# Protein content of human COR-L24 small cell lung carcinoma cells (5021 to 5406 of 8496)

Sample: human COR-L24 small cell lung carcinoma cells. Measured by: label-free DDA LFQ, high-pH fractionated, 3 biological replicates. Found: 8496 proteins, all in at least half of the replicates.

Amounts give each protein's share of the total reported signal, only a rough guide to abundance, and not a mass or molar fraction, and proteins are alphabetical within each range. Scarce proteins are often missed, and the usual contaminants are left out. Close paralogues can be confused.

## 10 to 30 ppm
ABCA3 Phospholipid-transporting ATPase ABCA3
ABCC8 ATP-binding cassette sub-family C member 8
ABHD14A Protein ABHD14A
ABHD16A Phosphatidylserine lipase ABHD16A
ABRAXAS2 BRISC complex subunit Abraxas 2
ACAD8 Isobutyryl-CoA dehydrogenase, mitochondrial
ADA Adenosine deaminase
ADAM17 Disintegrin and metalloproteinase domain-containing protein 17
ADO 2-aminoethanethiol dioxygenase
ADRA2A Alpha-2A adrenergic receptor
AGGF1 Angiogenic factor with G patch and FHA domains 1
AKAP5 A-kinase anchor protein 5
ANAPC4 Anaphase-promoting complex subunit 4
ANKFN1 Ankyrin repeat and fibronectin type-III domain-containing protein 1
ANKRD13A Ankyrin repeat domain-containing protein 13A
AP4E1 AP-4 complex subunit epsilon-1
ARHGEF40 Rho guanine nucleotide exchange factor 40
ARID3B AT-rich interactive domain-containing protein 3B
ARID4A AT-rich interactive domain-containing protein 4A
ARIH2 E3 ubiquitin-protein ligase ARIH2
ARK2N Protein ARK2N
ARL15 ADP-ribosylation factor-like protein 15
ARRDC3 Arrestin domain-containing protein 3
ASB9 Ankyrin repeat and SOCS box protein 9
ASDURF ASNSD1 upstream open reading frame protein
ATAD3B ATPase family AAA domain-containing protein 3B
ATAD5 ATPase family AAA domain-containing protein 5
B3GALNT1 UDP-GalNAc:beta-1,3-N-acetylgalactosaminyltransferase 1
B3GNT2 N-acetyllactosaminide beta-1,3-N-acetylglucosaminyltransferase 2
BABAM1 BRISC and BRCA1-A complex member 1
BAK1 Bcl-2 homologous antagonist/killer
BCAR3 Breast cancer anti-estrogen resistance protein 3
BEND3 BEN domain-containing protein 3
BICD1 Protein bicaudal D homolog 1
BICD2 Protein bicaudal D homolog 2
BLOC1S2 Biogenesis of lysosome-related organelles complex 1 subunit 2
BLTP2 Bridge-like lipid transfer protein family member 2
BORCS5 BLOC-1-related complex subunit 5
BRAP BRCA1-associated protein
C11orf68 UPF0696 protein C11orf68
C1GALT1C1 C1GALT1-specific chaperone 1
C1QL1 C1q-related factor
C2orf76 UPF0538 protein C2orf76
C3orf80 Uncharacterized membrane protein C3orf80
CABIN1 Calcineurin-binding protein cabin-1
CAPN5 Calpain-5
CASD1 N-acetylneuraminate (7)9-O-acetyltransferase
CCDC9 Coiled-coil domain-containing protein 9
CD59 CD59 glycoprotein
CDC16 Cell division cycle protein 16 homolog
CDK2AP1/CDK2AP2 Cyclin-dependent kinase 2-associated protein 1
CDS1 Phosphatidate cytidylyltransferase 1
CDYL Chromodomain Y-like protein
CEP120 Centrosomal protein of 120 kDa
CERS6 Ceramide synthase 6
CHEK1 Serine/threonine-protein kinase Chk1
CHLSN Protein cholesin
CHMP6 Charged multivesicular body protein 6
CHSY1 Chondroitin sulfate synthase 1
CKS1B Cyclin-dependent kinases regulatory subunit 1
CLASRP CLK4-associating serine/arginine rich protein
CLCC1 Chloride channel CLIC-like protein 1
CLCN6 H(+)/Cl(-) exchange transporter 6
CLDN11 Claudin-11
COMMD1 COMM domain-containing protein 1
COX15 Heme A synthase COX15
COX7A2L Cytochrome c oxidase subunit 7A2-like, mitochondrial
CPLX1 Complexin-1
CRELD1 Protein disulfide isomerase CRELD1
CRTAC1 Cartilage acidic protein 1
CTTNBP2NL CTTNBP2 N-terminal-like protein
CUL7 Cullin-7
CUSTOS Protein CUSTOS
CYSTM1 Cysteine-rich and transmembrane domain-containing protein 1
CYTH3 Cytohesin-3
D2HGDH D-2-hydroxyglutarate dehydrogenase, mitochondrial
DAPL1 Death-associated protein-like 1
DCTPP1 dCTP pyrophosphatase 1
DENND10/DENND10P1 DENN domain-containing protein 10
DHRS1 Dehydrogenase/reductase SDR family member 1
DHRS7B Dehydrogenase/reductase SDR family member 7B
DHX33 ATP-dependent RNA helicase DHX33
DHX40 Probable ATP-dependent RNA helicase DHX40
DOCK1 Dedicator of cytokinesis protein 1
DOT1L Histone-lysine N-methyltransferase, H3 lysine-79 specific
DPM3 Dolichol-phosphate mannosyltransferase subunit 3
DPY19L1 Protein C-mannosyl-transferase DPY19L1
DYNC2I1 Cytoplasmic dynein 2 intermediate chain 1
EFNB3 Ephrin-B3
EHD4 EH domain-containing protein 4
EHMT1 Histone-lysine N-methyltransferase EHMT1
EHMT2 Histone-lysine N-methyltransferase EHMT2
EI24 Etoposide-induced protein 2.4 homolog
EIF2AK4 eIF-2-alpha kinase GCN2
ELOA Elongin-A
EMC10 ER membrane protein complex subunit 10
ENTPD5 Nucleoside diphosphate phosphatase ENTPD5
ERCC4 DNA repair endonuclease XPF
ESCO2 N-acetyltransferase ESCO2
EXTL3 Exostosin-like 3
EYA1 Protein phosphatase EYA1
FAM107B Protein FAM107B
FAM20C Extracellular serine/threonine protein kinase FAM20C
FBXL4 F-box/LRR-repeat protein 4
FBXO21 F-box only protein 21
FBXO3 F-box only protein 3
FCHSD2 F-BAR and double SH3 domains protein 2
FHIP1B FHF complex subunit HOOK-interacting protein 1B
FIS1 Mitochondrial fission 1 protein
FLYWCH2 FLYWCH family member 2
FNBP1L Formin-binding protein 1-like
FOCAD Focadhesin
FTSJ1 tRNA (cytidine(32)/guanosine(34)-2'-O)-methyltransferase
G6PC3 Glucose-6-phosphatase 3
GATB Glutamyl-tRNA(Gln) amidotransferase subunit B, mitochondrial
GFRA1 GDNF family receptor alpha-1
GINS4 DNA replication complex GINS protein SLD5
GLA Alpha-galactosidase A
GLCCI1 Glucocorticoid-induced transcript 1 protein
GLE1 mRNA export factor GLE1
GNAZ Guanine nucleotide-binding protein G(z) subunit alpha
GON4L GON-4-like protein
GPC2 Glypican-2
GPRC5C G-protein coupled receptor family C group 5 member C
GTF2A2 Transcription initiation factor IIA subunit 2
GTF2H2C General transcription factor IIH subunit 2-like protein
HAUS4 HAUS augmin-like complex subunit 4
HCN1 Potassium/sodium hyperpolarization-activated cyclic nucleotide-gated channel 1
HIKESHI Protein Hikeshi
HJURP Holliday junction recognition protein
HMBOX1 Homeobox-containing protein 1
HMMR Hyaluronan mediated motility receptor
HOMER2 Homer protein homolog 2
HSD17B8 (3R)-3-hydroxyacyl-CoA dehydrogenase
ICA1 Islet cell autoantigen 1
IFT46 Intraflagellar transport protein 46 homolog
IFT70A/IFT70B Intraflagellar transport protein 70A
IFT88 Intraflagellar transport protein 88 homolog
IGFBP5 Insulin-like growth factor-binding protein 5
IGFBPL1 Insulin-like growth factor-binding protein-like 1
IL6ST Interleukin-6 receptor subunit beta
INPP5K Inositol polyphosphate 5-phosphatase K
INTS12 Integrator complex subunit 12
IQSEC1 IQ motif and SEC7 domain-containing protein 1
KANK1 KN motif and ankyrin repeat domain-containing protein 1
KAT5 Histone acetyltransferase KAT5
KAT8 Histone acetyltransferase KAT8
KBTBD11 Kelch repeat and BTB domain-containing protein 11
KBTBD2 Kelch repeat and BTB domain-containing protein 2
KLHL11 Kelch-like protein 11
KMT2B Histone-lysine N-methyltransferase 2B
KMT5C Histone-lysine N-methyltransferase KMT5C
KRAS GTPase KRas
KSR1 Kinase suppressor of Ras 1
KYAT1 Kynurenine--oxoglutarate transaminase 1
LARS2 Leucine--tRNA ligase, mitochondrial
LDB1 LIM domain-binding protein 1
LHFPL5 LHFPL tetraspan subfamily member 5 protein
LIG4 DNA ligase 4
LINGO1 Leucine-rich repeat and immunoglobulin-like domain-containing nogo receptor-interacting protein 1
LMCD1 LIM and cysteine-rich domains protein 1
LRRC41 Leucine-rich repeat-containing protein 41
LYSMD2 LysM and putative peptidoglycan-binding domain-containing protein 2
MAGI1 Membrane-associated guanylate kinase, WW and PDZ domain-containing protein 1
MAIP1 m-AAA protease-interacting protein 1, mitochondrial
MAL2 Protein MAL2
MAP7 Ensconsin
MAPK12 Mitogen-activated protein kinase 12
MAPK7 Mitogen-activated protein kinase 7
MAPK8 Mitogen-activated protein kinase 8
MED18 Mediator of RNA polymerase II transcription subunit 18
MED25 Mediator of RNA polymerase II transcription subunit 25
MEMO1 Protein MEMO1
METTL14 N(6)-adenosine-methyltransferase non-catalytic subunit METTL14
METTL15 12S rRNA N(4)-cytidine methyltransferase METTL15
MMS22L Protein MMS22-like
MNX1 Motor neuron and pancreas homeobox protein 1
MRPL2 Large ribosomal subunit protein uL2m
MRPL20 Large ribosomal subunit protein bL20m
MRPL22 Large ribosomal subunit protein uL22m
MRPL53 Large ribosomal subunit protein mL53
MRPS18B Small ribosomal subunit protein mS40
MRPS21 Small ribosomal subunit protein bS21m
MRPS25 Small ribosomal subunit protein mS25
MRPS26 Small ribosomal subunit protein mS26
MTARC1 Mitochondrial amidoxime-reducing component 1
MTO1 5-taurinomethyluridine-[tRNA] synthase subunit MTO1, mitochondrial
MYADM Myeloid-associated differentiation marker
MYBL2 Myb-related protein B
MYLK Myosin light chain kinase, smooth muscle
MYO3A Myosin-IIIa
MYORG Myogenesis-regulating glycosidase
N4BP2 NEDD4-binding protein 2
NAA35 N-alpha-acetyltransferase 35, NatC auxiliary subunit
NCR3LG1 Natural cytotoxicity triggering receptor 3 ligand 1
NDUFA7 NADH dehydrogenase [ubiquinone] 1 alpha subcomplex subunit 7
NDUFAF6 NADH dehydrogenase (ubiquinone) complex I, assembly factor 6
NDUFB3 NADH dehydrogenase [ubiquinone] 1 beta subcomplex subunit 3
NDUFC2/NDUFC2-KCTD14 NADH dehydrogenase [ubiquinone] 1 subunit C2
NDUFS8 NADH dehydrogenase [ubiquinone] iron-sulfur protein 8, mitochondrial
NEFM Neurofilament medium polypeptide
NEU1 Sialidase-1
NF2 Merlin
NFX1 Transcriptional repressor NF-X1
NME7 Nucleoside diphosphate kinase homolog 7
NNAT Neuronatin
NOB1 RNA-binding protein NOB1
NOL4L Nucleolar protein 4-like
NOL7 U3 small nucleolar RNA-associated protein NOL7
NOL8 Nucleolar protein 8
NOP10 H/ACA ribonucleoprotein complex subunit 3
NPAT Protein NPAT
NR2F2/NR2F1 COUP transcription factor 2
NR2F6 Nuclear receptor subfamily 2 group F member 6
NSMAF Protein FAN
NSMCE1 Non-structural maintenance of chromosomes element 1 homolog
NTNG1 Netrin-G1
NUBPL Iron-sulfur cluster transfer protein NUBPL
NUP42 Nucleoporin NUP42
OBI1 ORC ubiquitin ligase 1
OGDHL 2-oxoglutarate dehydrogenase-like, mitochondrial
OGFOD3 2-oxoglutarate and iron-dependent oxygenase domain-containing protein 3
OLFML2B Olfactomedin-like protein 2B
PAAT ATPase PAAT
PAGR1 PAXIP1-associated glutamate-rich protein 1
PAN2 PAN2-PAN3 deadenylation complex catalytic subunit PAN2
PARL Presenilin-associated rhomboid-like protein, mitochondrial
PAXX Protein PAXX
PBLD Phenazine biosynthesis-like domain-containing protein
PC Pyruvate carboxylase, mitochondrial
PCNX3 Pecanex-like protein 3
PCSK2 Neuroendocrine convertase 2
PELO Protein pelota homolog
PEX1 Peroxisomal ATPase PEX1
PGM5 Phosphoglucomutase-like protein 5
PHAF1 Phagosome assembly factor 1
PHC3 Polyhomeotic-like protein 3
PHF23 PHD finger protein 23
PHRF1 PHD and RING finger domain-containing protein 1
PI4K2B Phosphatidylinositol 4-kinase type 2-beta
PIAS1 E3 SUMO-protein ligase PIAS1
PIAS4 E3 SUMO-protein ligase PIAS4
PIGG GPI ethanolamine phosphate transferase 2, catalytic subunit
PIK3C2B Phosphatidylinositol 4-phosphate 3-kinase C2 domain-containing subunit beta
PIM1 Serine/threonine-protein kinase pim-1
PLEKHF2 Pleckstrin homology domain-containing family F member 2
PLEKHG2 Pleckstrin homology domain-containing family G member 2
PLEKHG4 Puratrophin-1
PLEKHO1 Pleckstrin homology domain-containing family O member 1
PLPP3 Phospholipid phosphatase 3
PLSCR3 Phospholipid scramblase 3
POLR3B DNA-directed RNA polymerase III subunit RPC2
POLR3D DNA-directed RNA polymerase III subunit RPC4
PPHLN1 Periphilin-1
PPIL3 Peptidyl-prolyl cis-trans isomerase-like 3
PPM1H Protein phosphatase 1H
PRKG2 cGMP-dependent protein kinase 2
PROCR Endothelial protein C receptor
PSME3IP1 PSME3-interacting protein
PTDSS1 Phosphatidylserine synthase 1
PTGR3 Prostaglandin reductase 3
PVR Poliovirus receptor
Q6ZSR9 Uncharacterized protein FLJ45252
R3HDM1 R3H domain-containing protein 1
RAB15 Ras-related protein Rab-15
RAB36 Ras-related protein Rab-36
RAB4A Ras-related protein Rab-4A
RAP1A Ras-related protein Rap-1A
RAP1GAP2 Rap1 GTPase-activating protein 2
RASA2 Ras GTPase-activating protein 2
RBMX2 RNA-binding motif protein, X-linked 2
RBPJ Recombining binding protein suppressor of hairless
RC3H1 Roquin-1
REPS2 RalBP1-associated Eps domain-containing protein 2
RETSAT All-trans-retinol 13,14-reductase
RIC8B Chaperone Ric-8B
RIOK3 Serine/threonine-protein kinase RIO3
RIPOR2 Rho family-interacting cell polarization regulator 2
RMND5A E3 ubiquitin-protein transferase RMND5A
RNF167 E3 ubiquitin-protein ligase RNF167
RNF220 E3 ubiquitin-protein ligase RNF220
RNPC3 RNA-binding region-containing protein 3
ROR1 Inactive tyrosine-protein kinase transmembrane receptor ROR1
RPUSD2 Pseudouridylate synthase RPUSD2
RREB1 Ras-responsive element-binding protein 1
RRM2B Ribonucleoside-diphosphate reductase subunit M2 B
RSRC2 Arginine/serine-rich coiled-coil protein 2
SAMD9 Sterile alpha motif domain-containing protein 9
SCRN2 Secernin-2
SDR39U1 Epimerase family protein SDR39U1
SELENOM Selenoprotein M
SELENOO Protein adenylyltransferase SelO, mitochondrial
SEMA3C Semaphorin-3C
SEMA4B Semaphorin-4B
SEMA6D Semaphorin-6D
SETX Probable helicase senataxin
SFXN4 Sideroflexin-4
SGF29 SAGA-associated factor 29
SGO2 Shugoshin 2
SH3PXD2B SH3 and PX domain-containing protein 2B
SHE SH2 domain-containing adapter protein E
SIRPA/SIRPB1 Tyrosine-protein phosphatase non-receptor type substrate 1
SIRT5 NAD-dependent protein deacylase sirtuin-5, mitochondrial
SKOR2 SKI family transcriptional corepressor 2
SLAIN2 SLAIN motif-containing protein 2
SLC25A15 Mitochondrial ornithine transporter 1
SLC25A19 Mitochondrial thiamine pyrophosphate carrier
SLC35A1 CMP-sialic acid transporter
SLC39A6 Zinc transporter ZIP6
SLC7A4 Cationic amino acid transporter 4
SLU7 Pre-mRNA-splicing factor SLU7
SMAD5 Mothers against decapentaplegic homolog 5
SMN1 Survival motor neuron protein
SMYD3 Histone-lysine N-methyltransferase SMYD3
SNTA1 Alpha-1-syntrophin
SNX13 Sorting nexin-13
SP1 Transcription factor Sp1
SP100 Nuclear autoantigen Sp-100
SPAST Spastin
SPCS3 Signal peptidase complex subunit 3
SPINDOC Spindlin interactor and repressor of chromatin-binding protein
SPOCK2 Testican-2
SPPL2A Signal peptide peptidase-like 2A
SREK1 Splicing regulatory glutamine/lysine-rich protein 1
ST14 Suppressor of tumorigenicity 14 protein
STK11IP Serine/threonine-protein kinase 11-interacting protein
STRIP2 Striatin-interacting protein 2
STX10 Syntaxin-10
SYNJ2BP Synaptojanin-2-binding protein
SYPL1 Synaptophysin-like protein 1
SYTL4 Synaptotagmin-like protein 4
SZRD1 SUZ RNA-binding domain-containing
TAF10 Transcription initiation factor TFIID subunit 10
TAF6L TAF6-like RNA polymerase II p300/CBP-associated factor-associated factor 65 kDa subunit 6L
TARS3 Threonine--tRNA ligase 2, cytoplasmic
TCEAL2 Transcription elongation factor A protein-like 2
TCEAL4 Transcription elongation factor A protein-like 4
TCEAL5 Transcription elongation factor A protein-like 5
TCF25 Ribosome quality control complex subunit TCF25
TGFBRAP1 Transforming growth factor-beta receptor-associated protein 1
THTPA Thiamine-triphosphatase
TIMM10 Mitochondrial import inner membrane translocase subunit Tim10
TMA16 Translation machinery-associated protein 16
TMCC2 Transmembrane and coiled-coil domains protein 2
TMED1 Transmembrane emp24 domain-containing protein 1
TMEM248 Transmembrane protein 248
TMEM41B Transmembrane protein 41B
TMEM54 Transmembrane protein 54
TMOD1 Tropomodulin-1
TMPPE Transmembrane protein with metallophosphoesterase domain
TNFRSF21 Tumor necrosis factor receptor superfamily member 21
TRAF2 TNF receptor-associated factor 2
TRAF6 TNF receptor-associated factor 6
TRIM3 Tripartite motif-containing protein 3
TRIM5 Tripartite motif-containing protein 5
TRIP4 Activating signal cointegrator 1
TRMT11 tRNA (guanine(10)-N(2))-methyltransferase TRMT11
TRMT5 tRNA (guanine(37)-N(1))-methyltransferase
TSEN34 tRNA-splicing endonuclease subunit Sen34
TTI2 TELO2-interacting protein 2
TUT4 Terminal uridylyltransferase 4
TXNDC16 Thioredoxin domain-containing protein 16
UAP1L1 UDP-N-acetylhexosamine pyrophosphorylase-like protein 1
UBE2E3 Ubiquitin-conjugating enzyme E2 E3
UBFD1 Ubiquitin domain-containing protein UBFD1
UBP1 Upstream-binding protein 1
URB2 Unhealthy ribosome biogenesis protein 2 homolog
USF2 Upstream stimulatory factor 2
USP16 Ubiquitin carboxyl-terminal hydrolase 16
USP28 Ubiquitin carboxyl-terminal hydrolase 28
USP3 Ubiquitin carboxyl-terminal hydrolase 3
VAV3 Guanine nucleotide exchange factor VAV3
VEZT Vezatin
VKORC1L1 Vitamin K epoxide reductase complex subunit 1-like protein 1
VPS25 Vacuolar protein-sorting-associated protein 25
WDR48 WD repeat-containing protein 48
WDR89 WD repeat-containing protein 89
XYLB Xylulose kinase
YBX2 Y-box-binding protein 2
YIPF2 Protein YIPF2
ZC3H6 Zinc finger CCCH domain-containing protein 6
ZC3H7A Zinc finger CCCH domain-containing protein 7A
ZC3HC1 Zinc finger C3HC-type protein 1
ZFP91 E3 ubiquitin-protein ligase ZFP91
ZNHIT2 Zinc finger HIT domain-containing protein 2
ZYG11B Protein zyg-11 homolog B